Title: FAT atypical cadherin 4 (Fat4), Rattus norvegicus

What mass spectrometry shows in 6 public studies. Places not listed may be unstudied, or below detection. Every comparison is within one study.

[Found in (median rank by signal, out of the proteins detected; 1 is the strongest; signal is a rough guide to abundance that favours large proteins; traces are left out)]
  heart: no. 1600 of 5500 (2 studies, 230 to 3000)
  lung: no. 3300 of 7600 (2 studies, 1300 to 5400)
  cortical neurons: no. 2700 of 4700 (1 study)
  testis: no. 3700 of 5600 (1 study)

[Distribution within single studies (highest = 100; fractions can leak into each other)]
  lung 100, testis 11

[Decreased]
  7-day myotubes vs undifferentiated myoblasts [membrane-enriched fraction of rat L6 myoblast cell line differentiated into myotubes]: 1.5× (n=3)